# FZD7 (Frizzled-7), Gallus gallus

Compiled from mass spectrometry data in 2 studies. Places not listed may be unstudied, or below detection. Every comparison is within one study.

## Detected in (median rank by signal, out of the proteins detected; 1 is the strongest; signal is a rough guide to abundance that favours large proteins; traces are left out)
midbrain; no. 1700 of 5800 (1 study)

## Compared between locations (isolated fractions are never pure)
migrasomes (collagen) vs cell body, in Gallus gallus embryo cells: 3.1× higher (n=3)
migrasomes (trypsin) vs cell body, in Gallus gallus embryo cells: 2.5× higher (n=2)